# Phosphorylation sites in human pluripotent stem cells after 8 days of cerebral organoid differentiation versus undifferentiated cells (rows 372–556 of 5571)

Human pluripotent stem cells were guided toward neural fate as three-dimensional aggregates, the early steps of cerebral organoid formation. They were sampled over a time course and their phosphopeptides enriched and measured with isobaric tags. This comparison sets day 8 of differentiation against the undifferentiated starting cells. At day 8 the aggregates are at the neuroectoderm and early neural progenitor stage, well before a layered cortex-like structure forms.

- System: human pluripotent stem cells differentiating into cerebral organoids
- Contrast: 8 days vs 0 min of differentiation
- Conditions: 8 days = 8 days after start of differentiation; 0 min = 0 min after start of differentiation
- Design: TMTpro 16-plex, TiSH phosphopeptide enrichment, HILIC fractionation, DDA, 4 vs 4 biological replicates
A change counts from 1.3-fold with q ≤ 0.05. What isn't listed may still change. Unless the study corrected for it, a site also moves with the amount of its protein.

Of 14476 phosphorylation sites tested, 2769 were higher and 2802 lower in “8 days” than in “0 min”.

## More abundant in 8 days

| gene name | residue | protein id | protein | factor |
| --- | --- | --- | --- | --- |
| MAP1B | S1501 | P46821 | Microtubule-associated protein 1B | 4.4× |
| NEO1 | S1148 | Q92859 | Neogenin | 4.4× |
| MAP1B | T1949 | P46821 | Microtubule-associated protein 1B | 4.4× |
| PXN | Y118 | P49023 | Paxillin | 4.4× |
| VIM | S430 | P08670 | Vimentin | 4.3× |
| CBARP | S133 | Q8N350 | Voltage-dependent calcium channel beta subunit-associated regulatory protein | 4.3× |
| TMCC3 | S216 | Q9ULS5 | Transmembrane and coiled-coil domain protein 3 | 4.3× |
| ARPP19 | S104 | P56211 | cAMP-regulated phosphoprotein 19 | 4.3× |
| NAV1 | S579 | Q8NEY1 | Neuron navigator 1 | 4.3× |
| ARHGEF17 | S79 | Q96PE2 | Rho guanine nucleotide exchange factor 17 | 4.3× |
| FOXO3 | S253 | O43524 | Forkhead box protein O3 | 4.3× |
| ANP32B | T244 | Q92688 | Acidic leucine-rich nuclear phosphoprotein 32 family member B | 4.3× |
| LMOD1 | S555 | P29536 | Leiomodin-1 | 4.2× |
| EPB41L4A | S402 | Q9HCS5 | Band 4.1-like protein 4A | 4.2× |
| MAP1B | S1154 | P46821 | Microtubule-associated protein 1B | 4.2× |
| SRGAP3 | S908 | O43295 | SLIT-ROBO Rho GTPase-activating protein 3 | 4.2× |
| ATL1 | S10 | Q8WXF7 | Atlastin-1 | 4.2× |
| NES | S1347 | P48681 | Nestin | 4.2× |
| SHROOM3 | S1173 | Q8TF72 | Protein Shroom3 | 4.2× |
| CDK14 | S112 | O94921 | Cyclin-dependent kinase 14 | 4.1× |
| CDK14 | S78 | O94921 | Cyclin-dependent kinase 14 | 4.1× |
| EPB41L4A | S389 | Q9HCS5 | Band 4.1-like protein 4A | 4.1× |
| AFDN | S1799 | P55196 | Afadin | 4.1× |
| TMCC2 | S438 | O75069 | Transmembrane and coiled-coil domains protein 2 | 4.1× |
| MAP2 | S1782 | P11137 | Microtubule-associated protein 2 | 4.1× |
| ARHGEF12 | S22 | Q9NZN5 | Rho guanine nucleotide exchange factor 12 | 4.1× |
| JUND | S100 | P17535 | Transcription factor JunD | 4× |
| PLEKHG1 | S497 | Q9ULL1 | Pleckstrin homology domain-containing family G member 1 | 4× |
| MPRIP | T542 | Q6WCQ1 | Myosin phosphatase Rho-interacting protein | 4× |
| MAP2 | S1790 | P11137 | Microtubule-associated protein 2 | 4× |
| MAP1B | S2280 | P46821 | Microtubule-associated protein 1B | 4× |
| MAP1B | T1633 | P46821 | Microtubule-associated protein 1B | 3.9× |
| MAP2 | T427 | P11137 | Microtubule-associated protein 2 | 3.9× |
| MRC2 | S1458 | Q9UBG0 | C-type mannose receptor 2 | 3.9× |
| NES | S471 | P48681 | Nestin | 3.9× |
| NGFR | T293 | P08138 | Tumor necrosis factor receptor superfamily member 16 | 3.9× |
| MAP2 | T1628 | P11137 | Microtubule-associated protein 2 | 3.9× |
| SRRM4 | S311 | A7MD48 | Serine/arginine repetitive matrix protein 4 | 3.9× |
| DCLK1 | S298 | O15075 | Serine/threonine-protein kinase DCLK1 | 3.9× |
| EPB41 | T710 | P11171 | Protein 4.1 | 3.9× |
| VIM | T436 | P08670 | Vimentin | 3.9× |
| PKP4 | T445 | Q99569 | Plakophilin-4 | 3.8× |
| FLNA | S1630 | P21333 | Filamin-A | 3.8× |
| MAPT | S519 | P10636 | Microtubule-associated protein tau | 3.8× |
| GLI3 | S664 | P10071 | Transcriptional activator GLI3 | 3.8× |
| MAP1B | S1427 | P46821 | Microtubule-associated protein 1B | 3.8× |
| MAP1B | S541 | P46821 | Microtubule-associated protein 1B | 3.8× |
| LRP2 | S4616 | P98164 | Low-density lipoprotein receptor-related protein 2 | 3.8× |
| CRMP1 | T509 | Q14194 | Dihydropyrimidinase-related protein 1 | 3.8× |
| PRKAA1 | S486 | Q13131 | 5'-AMP-activated protein kinase catalytic subunit alpha-1 | 3.8× |
| COMMD3-BMI1 | S459 | R4GMX3 | Polycomb complex protein BMI-1 | 3.8× |
| ITPKB | S184 | P27987 | Inositol-trisphosphate 3-kinase B | 3.8× |
| PCDH19 | S1137 | Q8TAB3 | Protocadherin-19 | 3.7× |
| RASSF2 | S145 | P50749 | Ras association domain-containing protein 2 | 3.7× |
| DNAJB2 | S313 | P25686 | DnaJ homolog subfamily B member 2 | 3.7× |
| ZNF629 | S28 | Q9UEG4 | Zinc finger protein 629 | 3.7× |
| CDK16 | S153 | Q00536 | Cyclin-dependent kinase 16 | 3.7× |
| MAP2 | S1480 | P11137 | Microtubule-associated protein 2 | 3.7× |
| ZBTB38 | S947 | Q8NAP3 | Zinc finger and BTB domain-containing protein 38 | 3.7× |
| MAP2 | S1555 | P11137 | Microtubule-associated protein 2 | 3.7× |
| MAP1B | S2072 | P46821 | Microtubule-associated protein 1B | 3.7× |
| VCL | S566 | P18206 | Vinculin | 3.7× |
| ENAH | S405 | Q8N8S7 | Protein enabled homolog | 3.7× |
| TMEM169 | S51 | Q96HH4 | Transmembrane protein 169 | 3.7× |
| GAB2 | S210 | Q9UQC2 | GRB2-associated-binding protein 2 | 3.7× |
| MAP1B | S1378 | P46821 | Microtubule-associated protein 1B | 3.7× |
| ADD3 | S693 | Q9UEY8 | Gamma-adducin | 3.6× |
| ELFN1 | S648 | P0C7U0 | Protein ELFN1 | 3.6× |
| GAP43 | S151 | P17677 | Neuromodulin | 3.6× |
| MAP1B | T1503 | P46821 | Microtubule-associated protein 1B | 3.6× |
| CDYL | S129 | Q9Y232 | Chromodomain Y-like protein | 3.6× |
| LRP2 | T4612 | P98164 | Low-density lipoprotein receptor-related protein 2 | 3.6× |
| HECW2 | T50 | Q9P2P5 | E3 ubiquitin-protein ligase HECW2 | 3.6× |
| CDYL | T128 | Q9Y232 | Chromodomain Y-like protein | 3.6× |
| NES | S934 | P48681 | Nestin | 3.6× |
| FOXK1 | S299 | P85037 | Forkhead box protein K1 | 3.6× |
| PRKAA1 | S496 | Q13131 | 5'-AMP-activated protein kinase catalytic subunit alpha-1 | 3.6× |
| MAP1B | S1016 | P46821 | Microtubule-associated protein 1B | 3.6× |
| NOS2 | S81 | P35228 | Nitric oxide synthase, inducible | 3.6× |
| SVIL | T852 | O95425 | Supervillin | 3.6× |
| MAP1B | S995 | P46821 | Microtubule-associated protein 1B | 3.6× |
| VIM | S42 | P08670 | Vimentin | 3.6× |
| CHD3 | S713 | Q12873 | Chromodomain-helicase-DNA-binding protein 3 | 3.6× |
| SOX5 | S370 | P35711 | Transcription factor SOX-5 | 3.6× |
| MARK3 | S410 | P27448 | MAP/microtubule affinity-regulating kinase 3 | 3.6× |
| NES | S1577 | P48681 | Nestin | 3.6× |
| MAP2 | T1619 | P11137 | Microtubule-associated protein 2 | 3.6× |
| EPB41 | S92 | P11171 | Protein 4.1 | 3.6× |
| ZNF800 | S462 | Q2TB10 | Zinc finger protein 800 | 3.5× |
| NES | S1016 | P48681 | Nestin | 3.5× |
| NES | S548 | P48681 | Nestin | 3.5× |
| FGF13 | S208 | Q92913 | Fibroblast growth factor 13 | 3.5× |

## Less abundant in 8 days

| gene | residue | accession | protein name | factor |
| --- | --- | --- | --- | --- |
| SHTN1 | S384 | A0MZ66 | Shootin-1 | 2.8× |
| NOC2L | S49 | Q9Y3T9 | Nucleolar complex protein 2 homolog | 2.8× |
| JARID2 | S331 | Q92833 | Protein Jumonji | 2.8× |
| RET | S696 | P07949 | Proto-oncogene tyrosine-protein kinase receptor Ret | 2.8× |
| FOXO1 | S287 | Q12778 | Forkhead box protein O1 | 2.8× |
| LMNA | S22 | P02545 | Prelamin-A/C | 2.8× |
| MTCL1 | S776 | Q9Y4B5 | Microtubule cross-linking factor 1 | 2.8× |
| NOLC1 | S643 | Q14978 | Nucleolar and coiled-body phosphoprotein 1 | 2.8× |
| RIF1 | S1616 | Q5UIP0 | Telomere-associated protein RIF1 | 2.8× |
| CHGA | S333 | P10645 | Chromogranin-A | 2.8× |
| NAP1L2 | T79 | Q9ULW6 | Nucleosome assembly protein 1-like 2 | 2.8× |
| SLC7A2 | S647 | P52569 | Cationic amino acid transporter 2 | 2.8× |
| SEMA4A | S738 | Q9H3S1 | Semaphorin-4A | 2.8× |
| SH3PXD2A | T658 | H0Y507 | SH3 and PX domain-containing protein 2A | 2.8× |
| OCIAD1 | S108 | Q9NX40 | OCIA domain-containing protein 1 | 2.7× |
| CD2AP | S234 | Q9Y5K6 | CD2-associated protein | 2.7× |
| GRHL2 | S2 | Q6ISB3 | Grainyhead-like protein 2 homolog | 2.7× |
| CRYBG1 | S257 | Q9Y4K1 | Beta/gamma crystallin domain-containing protein 1 | 2.7× |
| TRPC4 | S781 | Q9UBN4 | Short transient receptor potential channel 4 | 2.7× |
| MIS18BP1 | S110 | Q6P0N0 | Mis18-binding protein 1 | 2.7× |
| SAMHD1 | T592 | Q9Y3Z3 | Deoxynucleoside triphosphate triphosphohydrolase SAMHD1 | 2.7× |
| COBL | S347 | O75128 | Protein cordon-bleu | 2.7× |
| TJP2 | S979 | Q9UDY2 | Tight junction protein 2 | 2.7× |
| BNC2 | T519 | Q6ZN30 | Zinc finger protein basonuclin-2 | 2.7× |
| CGN | S294 | Q9P2M7 | Cingulin | 2.7× |
| MTCL1 | S306 | Q9Y4B5 | Microtubule cross-linking factor 1 | 2.7× |
| RIF1 | S2144 | Q5UIP0 | Telomere-associated protein RIF1 | 2.7× |
| FOXO1 | S256 | Q12778 | Forkhead box protein O1 | 2.7× |
| PKP3 | S95 | Q9Y446 | Plakophilin-3 | 2.7× |
| NOS1 | S291 | C9J5P6 | Nitric oxide synthase | 2.7× |
| METAP2 | S74 | P50579 | Methionine aminopeptidase 2 | 2.7× |
| WEE1 | S150 | P30291 | Wee1-like protein kinase | 2.7× |
| SLC7A3 | S618 | Q8WY07 | Cationic amino acid transporter 3 | 2.7× |
| RIF1 | S782 | Q5UIP0 | Telomere-associated protein RIF1 | 2.7× |
| RSL1D1 | T340 | O76021 | Ribosomal L1 domain-containing protein 1 | 2.7× |
| CLDN6 | S208 | P56747 | Claudin-6 | 2.7× |
| WDR75 | S796 | Q8IWA0 | WD repeat-containing protein 75 | 2.7× |
| MTCL1 | S77 | Q9Y4B5 | Microtubule cross-linking factor 1 | 2.7× |
| PRPF40A | S883 | O75400 | Pre-mRNA-processing factor 40 homolog A | 2.7× |
| TJP2 | S192 | Q9UDY2 | Tight junction protein 2 | 2.6× |
| UNG | S14 | P13051 | Uracil-DNA glycosylase | 2.6× |
| CABLES1 | S168 | Q8TDN4 | CDK5 and ABL1 enzyme substrate 1 | 2.6× |
| LYN | S13 | P07948 | Tyrosine-protein kinase Lyn | 2.6× |
| MYBBP1A | S1241 | Q9BQG0 | Myb-binding protein 1A | 2.6× |
| MTCL1 | S756 | Q9Y4B5 | Microtubule cross-linking factor 1 | 2.6× |
| HMX2 | S128 | A2RU54 | Homeobox protein HMX2 | 2.6× |
| FTSJ3 | Y587 | Q8IY81 | pre-rRNA 2'-O-ribose RNA methyltransferase FTSJ3 | 2.6× |
| RSL1D1 | S396 | O76021 | Ribosomal L1 domain-containing protein 1 | 2.6× |
| SRRM2 | T2599 | Q9UQ35 | Serine/arginine repetitive matrix protein 2 | 2.6× |
| CDC25A | S283 | P30304 | M-phase inducer phosphatase 1 | 2.6× |
| RHPN2 | S654 | Q8IUC4 | Rhophilin-2 | 2.6× |
| ZNF217 | S570 | O75362 | Zinc finger protein 217 | 2.6× |
| H2AX | S122 | P16104 | Histone H2AX | 2.6× |
| HMOX1 | S229 | P09601 | Heme oxygenase 1 | 2.6× |
| BAIAP2L1 | T334 | Q9UHR4 | BAR/IMD domain-containing adapter protein 2-like 1 | 2.6× |
| TJP3 | S856 | O95049 | Tight junction protein ZO-3 | 2.6× |
| NOC2L | S58 | Q9Y3T9 | Nucleolar complex protein 2 homolog | 2.6× |
| NMRK2 | S201 | Q9NPI5 | Nicotinamide riboside kinase 2 | 2.6× |
| FAM83G | S760 | A6ND36 | Protein FAM83G | 2.6× |
| GATAD2A | S136 | Q86YP4 | Transcriptional repressor p66-alpha | 2.6× |
| CDC25A | S298 | P30304 | M-phase inducer phosphatase 1 | 2.6× |
| GFPT1 | T262 | Q06210 | Glutamine--fructose-6-phosphate aminotransferase [isomerizing] 1 | 2.6× |
| RSL1D1 | T401 | O76021 | Ribosomal L1 domain-containing protein 1 | 2.6× |
| LMNA | S414 | P02545 | Prelamin-A/C | 2.6× |
| ATAD5 | S89 | Q96QE3 | ATPase family AAA domain-containing protein 5 | 2.6× |
| BCR | S122 | P11274 | Breakpoint cluster region protein | 2.6× |
| BCL11A | S86 | Q9H165 | B-cell lymphoma/leukemia 11A | 2.6× |
| COIL | T303 | P38432 | Coilin | 2.6× |
| KRT19 | S35 | P08727 | Keratin, type I cytoskeletal 19 | 2.6× |
| IRX2 | T316 | Q9BZI1 | Iroquois-class homeodomain protein IRX-2 | 2.6× |
| NOP2 | S732 | P46087 | 28S rRNA (cytosine(4447)-C(5))-methyltransferase | 2.6× |
| MCM4 | T110 | P33991 | DNA replication licensing factor MCM4 | 2.6× |
| ERVK-8 | S182 | P62685 | Endogenous retrovirus group K member 8 Gag polyprotein | 2.6× |
| LENG8 | S427 | Q96PV6 | Leukocyte receptor cluster member 8 | 2.5× |
| C6orf132 | S906 | Q5T0Z8 | Uncharacterized protein C6orf132 | 2.5× |
| ORC1 | S287 | Q13415 | Origin recognition complex subunit 1 | 2.5× |
| MKI67 | S1376 | P46013 | Proliferation marker protein Ki-67 | 2.5× |
| CNKSR2 | T809 | Q8WXI2 | Connector enhancer of kinase suppressor of ras 2 | 2.5× |
| LAD1 | S123 | O00515 | Ladinin-1 | 2.5× |
| NOLC1 | T597 | Q14978 | Nucleolar and coiled-body phosphoprotein 1 | 2.5× |
| DDX21 | T15 | Q9NR30 | Nucleolar RNA helicase 2 | 2.5× |
| CDKL5 | S543 | O76039 | Cyclin-dependent kinase-like 5 | 2.5× |
| CABLES1 | S313 | Q8TDN4 | CDK5 and ABL1 enzyme substrate 1 | 2.5× |
| SHANK2 | S892 | H7C1X5 | SH3 and multiple ankyrin repeat domains protein 2 | 2.5× |
| RPAIN | S18 | Q86UA6 | RPA-interacting protein | 2.5× |
| UTP14A | T541 | Q9BVJ6 | U3 small nucleolar RNA-associated protein 14 homolog A | 2.5× |
| TJP2 | T1027 | Q9UDY2 | Tight junction protein 2 | 2.5× |
| MTCL1 | S778 | Q9Y4B5 | Microtubule cross-linking factor 1 | 2.5× |
| C6orf132 | S969 | Q5T0Z8 | Uncharacterized protein C6orf132 | 2.5× |
| SEMA6A | T724 | Q9H2E6 | Semaphorin-6A | 2.5× |
| MTCL1 | S1541 | Q9Y4B5 | Microtubule cross-linking factor 1 | 2.5× |
| KRT18 | S7 | P05783 | Keratin, type I cytoskeletal 18 | 2.5× |
| SIRT1 | S569 | Q96EB6 | NAD-dependent protein deacetylase sirtuin-1 | 2.5× |